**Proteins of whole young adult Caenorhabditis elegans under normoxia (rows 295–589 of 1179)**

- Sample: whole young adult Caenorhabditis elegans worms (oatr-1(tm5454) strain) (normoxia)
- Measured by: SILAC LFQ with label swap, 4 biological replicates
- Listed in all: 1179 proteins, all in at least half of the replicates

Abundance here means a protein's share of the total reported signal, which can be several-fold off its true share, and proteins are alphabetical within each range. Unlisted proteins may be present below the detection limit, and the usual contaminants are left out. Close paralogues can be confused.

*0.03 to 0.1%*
- aars-2 Alanine--tRNA ligase, cytoplasmic
- acdh-3 Short/branched chain specific acyl-CoA dehydrogenase, mitochondrial
- acly-1 Probable ATP-citrate synthase
- acp-6 Histidine phosphatase family protein
- adh-5 Alcohol dehydrogenase class-3
- ads-1 Alkyldihydroxyacetonephosphate synthase
- adss-1 Adenylosuccinate synthetase
- ard-1 3-hydroxyacyl-CoA dehydrogenase type-2
- asg-2 Probable ATP synthase subunit g 2, mitochondrial
- bckd-1b 2-oxoisovalerate dehydrogenase subunit beta, mitochondrial
- C35B1.5 Thioredoxin domain-containing protein
- C36A4.4 Probable UDP-N-acetylglucosamine pyrophosphorylase
- calu-1 Reticulocalbin-3
- cct-3 T-complex protein 1 subunit gamma
- cct-5 T-complex protein 1 subunit epsilon
- cct-6 T-complex protein 1 subunit zeta
- cct-7 T-complex protein 1 subunit eta
- cct-8 T-complex protein 1 subunit theta
- CELE_F36A2.7 Cytochrome c oxidase subunit 4
- CELE_F44E7.4 Insulin-degrading enzyme
- CELE_K12C11.1 Xaa-Pro dipeptidase
- CELE_R05H5.3 protein-disulfide reductase
- CELE_R06C1.4 RRM domain-containing protein
- CELE_T02H6.11 Cytochrome b-c1 complex subunit 7
- CELE_T23E7.2 Aggrecan core protein
- CELE_W08E12.7 Peptidase M24 domain-containing protein
- CELE_Y37E3.17 Dimethylglycine dehydrogenase, mitochondrial
- CELE_Y39G8B.1 NADP-dependent oxidoreductase domain-containing protein
- CELE_Y47G6A.22 DeHydrogenases, Short chain
- CELE_ZC247.1 63 kDa sperm flagellar membrane protein
- cey-4 CSD domain-containing protein
- cox-4 Cytochrome c oxidase subunit 4
- cox-5A Cytochrome c oxidase subunit 5A, mitochondrial
- cpz-1 Cathepsin Z-1
- cth-2 Putative cystathionine gamma-lyase 2
- cyn-1 Peptidyl-prolyl cis-trans isomerase 1
- dct-18 DAF-16/FOXO Controlled, germline Tumor affecting
- dhgd-1 D-2-hydroxyglutarate dehydrogenase, mitochondrial
- dhs-28 SCP2 domain-containing protein
- dkc-1 Putative H/ACA ribonucleoprotein complex subunit 4
- dnpp-1 Aspartyl aminopeptidase
- dpt-1 Dipeptidyl peptidase 3
- dpy-30 Dosage compensation protein dpy-30
- dpyd-1 Dihydropyrimidine dehydrogenase [NADP(+)]
- dyn-1 Dynamin
- ears-1 glutamate--tRNA ligase
- eef-1B.1 Probable elongation factor 1-beta/1-delta 1
- eif-2gamma protein-synthesizing GTPase
- F08B12.4 Uncharacterized protein F08B12.4
- far-6 Fatty-acid and retinol-binding protein 1
- fasn-1 Fatty acid synthase
- fat-2 Delta(12) fatty acid desaturase fat-2
- fkb-5 Peptidyl-prolyl cis-trans isomerase
- fkb-6 peptidylprolyl isomerase
- gars-1 Glycine--tRNA ligase
- gdi-1 Rab GDP dissociation inhibitor
- gldc-1 Glycine cleavage system P protein
- gmpr-1 GMP reductase
- got-1.2 Aspartate aminotransferase, cytoplasmic
- gst-10 Glutathione S-transferase P 10
- hacl-1 2-hydroxyacyl-CoA lyase
- hel-1 Spliceosome RNA helicase DDX39B homolog
- his-3 Histone H2A
- hpo-18 ATP synthase subunit epsilon, mitochondrial
- hprt-1 Hypoxanthine phosphoribosyltransferase
- hrg-11.2 C-type LECtin
- hrg-11.3 C-type LECtin
- iars-1 Isoleucine--tRNA ligase, cytoplasmic
- ifb-1 Intermediate filament protein ifb-1
- iff-2 Eukaryotic translation initiation factor 5A-2
- isp-1 Cytochrome b-c1 complex subunit Rieske, mitochondrial
- kars-1 Lysine--tRNA ligase
- lap-1 Leucine aminopeptidase 1
- lec-5 Galectin
- let-754 Adenylate kinase
- let-767 Very-long-chain 3-oxooacyl-coA reductase let-767
- lys-4 LYSozyme
- mccc-1 Methylcrotonoyl-CoA carboxylase subunit alpha, mitochondrial
- nasp-2 Tetratricopeptide SHNi-TPR domain-containing protein
- nex-1 Annexin
- paa-1 Probable serine/threonine-protein phosphatase PP2A regulatory subunit
- pas-1 Proteasome subunit alpha type-6
- pas-4 Proteasome subunit alpha type-7
- pas-7 Proteasome subunit alpha type-3
- pbs-4 Proteasome subunit beta type-2
- pbs-5 Proteasome subunit pbs-5
- pbs-7 Proteasome subunit beta
- pcca-1 Propionyl-CoA carboxylase alpha chain, mitochondrial
- pccb-1 Propionyl-CoA carboxylase beta chain, mitochondrial
- pck-1 Phosphoenolpyruvate carboxykinase [GTP]
- pdha-1 Probable pyruvate dehydrogenase E1 component subunit alpha, mitochondrial
- pfn-1 Profilin-1
- pgm-2 Phosphoglucomutase-2
- phb-2 Mitochondrial prohibitin complex protein 2
- phdh-1 D-3-phosphoglycerate dehydrogenase
- pmt-1 Phosphoethanolamine N-methyltransferase 1
- pod-2 Acetyl-CoA carboxylase
- prmt-9 PRotein arginine MethylTransferase
- pyc-1 Pyruvate carboxylase 1
- qars-1 Probable glutamine--tRNA ligase
- R53.4 Putative ATP synthase subunit f, mitochondrial
- rmd-2 TPR_REGION domain-containing protein
- rpl-36A Large ribosomal subunit protein eL42
- rpl-37.2 Large ribosomal subunit protein eL37
- sgt-1 SGTA homodimerisation domain-containing protein
- smo-1 Small ubiquitin-related modifier
- suca-1 Succinate--CoA ligase [ADP-forming] subunit beta, mitochondrial
- sucl-1 Succinate--CoA ligase [ADP/GDP-forming] subunit alpha, mitochondrial
- T25B9.9 6-phosphogluconate dehydrogenase, decarboxylating
- tars-1 Threonine--tRNA ligase, cytoplasmic
- trap-1 Translocon-associated protein subunit alpha
- ttr-16 Transthyretin-like protein 16
- ubq-2/ubq-1 Ubiquitin-ribosomal protein eL40 fusion protein
- ule-4 UPF0375 protein ule-4
- unc-60 Actin-depolymerizing factor 2, isoform c
- vha-15 Probable V-type proton ATPase subunit H 2

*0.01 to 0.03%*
- aagr-3 Glucosidase II subunit alpha
- aass-1 Saccharopine dehydrogenase
- acdh-10 Probable medium-chain specific acyl-CoA dehydrogenase 10, mitochondrial
- acdh-12 Very long-chain specific acyl-CoA dehydrogenase, mitochondrial
- acdh-7 Medium-chain specific acyl-CoA dehydrogenase, mitochondrial
- acdh-9 Isobutyryl-CoA dehydrogenase, mitochondrial
- adh-1 Alcohol dehydrogenase 1
- alh-6 Multifunctional fusion protein
- app-1 Xaa-Pro aminopeptidase app-1
- arf-1 ADP-ribosylation factor 1-like 2
- asb-1 ATP synthase F(0) complex subunit B1, mitochondrial
- asp-2 Peptidase A1 domain-containing protein
- asp-3 Aspartic protease 3
- asp-4 Aspartic protease 4
- asp-5 Peptidase A1 domain-containing protein
- attf-2 AT hook Transcription Factor family
- B0250.5 Probable 3-hydroxyisobutyrate dehydrogenase, mitochondrial
- B0272.3 Probable 3-hydroxyacyl-CoA dehydrogenase B0272.3
- bcat-1 Branched-chain-amino-acid aminotransferase, cytosolic
- bckd-1A 2-oxoisovalerate dehydrogenase subunit alpha, mitochondrial
- C02D5.4 Glutathione S-transferase omega
- C15H9.9 Protein sleepless
- C23G10.2 RutC family protein C23G10.2
- C28H8.3 Uncharacterized helicase C28H8.3
- cand-1 Cullin-associated NEDD8-dissociated protein 1
- cars-1 Cysteine--tRNA ligase, cytoplasmic
- ccg-1 Conserved Cysteine/Glycine domain protein
- cdc-48.1 Transitional endoplasmic reticulum ATPase homolog 1
- CELE_F20G2.2 DeHydrogenases, Short chain
- CELE_F29B9.11 Cytochrome c oxidase polypeptide VIIc
- CELE_F44E5.1 ATP synthase subunit e, mitochondrial
- CELE_F59B1.2 Secreted protein
- CELE_K07E3.4 formate--tetrahydrofolate ligase
- CELE_K09E2.3 DUF1513 domain-containing protein
- CELE_R04F11.2 ATP synthase F(0) complex subunit e, mitochondrial
- CELE_T09B4.8 Alanine--glyoxylate aminotransferase 2, mitochondrial
- CELE_T14G8.3 Hypoxia up-regulated protein 1
- CELE_T19B10.2 DUF19 domain-containing protein
- CELE_W07E11.1 glutamate synthase (NADH)
- CELE_W10C8.5 arginine kinase
- CELE_ZK1320.9 Acetyl-CoA hydrolase
- cey-1 CSD domain-containing protein
- clu-1 Clustered mitochondria protein homolog
- copb-2 Probable coatomer subunit beta'
- cox-6A Cytochrome c oxidase subunit 6A, mitochondrial
- cox-6b Cytochrome oxidase c subunit VIb
- cpi-2 Cystatin cpi-2
- cpr-5 Cathepsin B-like cysteine proteinase 5
- cpr-6 Cathepsin B-like cysteine proteinase 6
- cri-3 Conserved regulator of innate immunity protein 3
- ctc-2 Cytochrome c oxidase subunit 2
- ctl-2 Peroxisomal catalase 1
- cyc-1 Cytochrome c domain-containing protein
- cysl-1 Cysteine synthase 1
- daf-22 Non-specific lipid-transfer protein-like 2
- daf-41 Co-chaperone protein daf-41
- dars-1 Aspartate--tRNA ligase, cytoplasmic
- ddx-17 RNA helicase
- dhs-12 NAD(P)-binding protein
- dlc-1 Dynein light chain 1, cytoplasmic
- ech-7 Probable enoyl-CoA hydratase, mitochondrial
- eif-2alpha Eukaryotic translation initiation factor 2 subunit 1
- eif-3.B Eukaryotic translation initiation factor 3 subunit B
- elo-1 Long chain fatty acid elongase 1
- erfa-3 Tr-type G domain-containing protein
- erm-1 Moesin/ezrin/radixin homolog 1
- F09B12.3 Putative phospholipase B-like 2
- F09E5.3 Putative deoxyribose-phosphate aldolase
- F37H8.5 GILT-like protein F37H8.5
- F40A3.3 Phosphatidylethanolamine-binding protein homolog F40A3.3
- F53E2.2 Actin-depolymerizing factor 1, isoforms a/b
- fars-3 Phenylalanine--tRNA ligase beta subunit
- fipr-21 FIP (Fungus-Induced Protein) Related
- fkb-1 Peptidyl-prolyl cis-trans isomerase
- fkb-2 Peptidyl-prolyl cis-trans isomerase
- folt-2 Folate-like transporter 2
- gpdh-2 Probable glycerol-3-phosphate dehydrogenase 2
- gsp-2 Serine/threonine-protein phosphatase PP1-beta
- gspd-1 Glucose-6-phosphate 1-dehydrogenase
- gst-7 Probable glutathione S-transferase 7
- gsy-1 Glycogen [starch] synthase
- gtbp-1 Ras GTPase-activating protein-binding protein gtbp-1
- gyg-1 Glycogenin-1
- hars-1 Histidine--tRNA ligase
- hip-1 STI1 domain-containing protein
- hrpa-1 Heterogeneous nuclear ribonucleoprotein A1
- hrpr-1 RRM domain-containing protein
- hsp-12.2 Heat shock protein Hsp-12.2
- hsp-4 Endoplasmic reticulum chaperone BiP homolog
- idhb-1 Probable isocitrate dehydrogenase [NAD] subunit beta, mitochondrial
- inos-1 Inositol-3-phosphate synthase
- kdp-1 KASH (Klarsicht/ANC-1/Syne Homology) Domain Protein
- kin-2 cAMP-dependent protein kinase regulatory subunit
- kola-4 VWFA domain-containing protein
- kynu-1 Kynureninase
- laf-1 ATP-dependent RNA helicase laf-1
- lam-1 Laminin subunit beta-1
- lars-1 Leucine--tRNA ligase
- ldh-1 L-lactate dehydrogenase
- ldp-1 Lipid droplet localized protein
- lec-10 Galectin
- lec-4 Galectin
- lec-9 Galectin
- let-92 Serine/threonine-protein phosphatase 2A catalytic subunit
- lmn-1 Lamin-1
- maoc-1 MaoC-like domain-containing protein
- map-2 Methionine aminopeptidase 2
- mars-1 Methionine--tRNA ligase, cytoplasmic
- mccc-2 Probable methylcrotonoyl-CoA carboxylase beta chain, mitochondrial
- men-1 Malic enzyme
- mlc-1 Myosin regulatory light chain 1
- mlp-1 Cysteine-rich protein 1
- mtch-1 Mitochondrial carrier
- mtrr-1 Methionine synthase reductase
- nars-1 Asparagine--tRNA ligase, cytoplasmic
- nduf-9 NADH dehydrogenase [ubiquinone] 1 alpha subcomplex subunit 9, mitochondrial
- nduv-2 Probable NADH dehydrogenase [ubiquinone] flavoprotein 2, mitochondrial
- nkb-1 Sodium/potassium-transporting ATPase subunit beta-1
- nkb-3 Probable sodium/potassium-transporting ATPase subunit beta-3
- nra-4 Nicotinic receptor-associated protein 4
- nucl-1 Nucleolin homolog 1
- nuo-1 NADH dehydrogenase [ubiquinone] flavoprotein 1, mitochondrial
- nuo-5 NADH-ubiquinone oxidoreductase 75 kDa subunit, mitochondrial
- pars-1 proline--tRNA ligase
- pbs-1 Proteasome subunit beta type
- pbs-3 Proteasome subunit beta type-3
- pbs-6 Proteasome subunit beta type-1
- pdi-6 Protein disulfide-isomerase A6 homolog
- perm-4 PERMeable eggshell
- pfk-1.1 ATP-dependent 6-phosphofructokinase 1
- plin-1 Perilipin-1 homolog
- plp-1 Transcriptional activator plp-1
- prps-1 ribose-phosphate diphosphokinase
- qdpr-1 Dihydropteridine reductase
- rab-1 RAB family
- rad-23 UV excision repair protein RAD23
- ran-3 Regulator of chromosome condensation
- rbm-3.1 RRM domain-containing protein
- ret-1 Reticulon-like protein
- ribo-1 Dolichyl-diphosphooligosaccharide--protein glycosyltransferase subunit 1
- rme-1 Dynamin-type G domain-containing protein
- rpl-11.1 Large ribosomal subunit protein uL5A
- rpl-38 Large ribosomal subunit protein eL38
- rpn-1 26S proteasome non-ATPase regulatory subunit 2
- rpn-2 26S proteasome non-ATPase regulatory subunit 1
- rpn-3 26S proteasome non-ATPase regulatory subunit 3
- rps-27A Ubiquitin-like protein 1-ribosomal protein eS31 fusion protein
- rpt-3 Probable 26S proteasome regulatory subunit 6B
- rpt-5 26S protease regulatory subunit 6A
- sams-3/sams-5 Probable S-adenosylmethionine synthase 3
- sdhb-1 Succinate dehydrogenase [ubiquinone] iron-sulfur subunit, mitochondrial
- sec-23 Protein transport protein SEC23
- snr-3 Probable small nuclear ribonucleoprotein Sm D1
- sod-1 Superoxide dismutase [Cu-Zn]
- sod-2 Superoxide dismutase [Mn] 1, mitochondrial
- srlf-7 SXP/RAL-2 family protein Ani s 5-like cation-binding domain-containing protein
- sti-1 Stress-induced-phosphoprotein 1
- sucl-2 Succinate--CoA ligase [ADP/GDP-forming] subunit alpha, mitochondrial
- tba-1 Tubulin alpha chain
- tpp-2 Tripeptidyl-peptidase 2
- ttn-1 Titin homolog
- ttr-15 Transthyretin-like protein 15
- ttr-51 Transthyretin-like family protein
- ttx-7 Inositol monophosphatase ttx-7
- tufm-1 Elongation factor Tu, mitochondrial
- txdc-12.1 Thioredoxin domain-containing protein
- ucr-2.1 Peptidase_M16 domain-containing protein
- ucr-2.2 Peptidase M16 N-terminal domain-containing protein
- unc-22 Twitchin
- vbh-1 RNA helicase
- vha-10 Probable V-type proton ATPase subunit G
- vha-11 V-type proton ATPase subunit C
- vha-14 V-type proton ATPase subunit D
- vha-9 Probable V-type proton ATPase subunit F
- wago-1 Argonaute protein wago-1
- wars-1 Tryptophan--tRNA ligase, cytoplasmic
- yars-1 Tyrosine--tRNA ligase
- ZC434.8 Probable arginine kinase ZC434.8
- zyg-9 Zygote defective protein 9